## Xenopus laevis rnaseh2c.L (Ribonuclease H2 subunit C) [A0A1L8GJX5]

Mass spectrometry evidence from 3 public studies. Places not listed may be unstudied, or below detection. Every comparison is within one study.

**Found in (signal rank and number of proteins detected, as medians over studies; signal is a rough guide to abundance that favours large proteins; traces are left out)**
- oocytes; no. 2200 of 5100 (1 study)

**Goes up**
- UV-C (2000 J/m2) treated vs untreated sperm chromatin, both in mock-depleted extract, in chromatin-bound proteins from sperm chromatin incubated in Xenopus laevis egg extract: 2.6x (n=4)

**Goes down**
- dexamethasone (48 h) vs not induced, in Xenopus laevis A6-MCI kidney epithelial cells (inducible Multicilin): 1.6x (n=3)
- dexamethasone (72 h) vs not induced, in Xenopus laevis A6-MCI kidney epithelial cells (inducible Multicilin): 1.9x (n=3)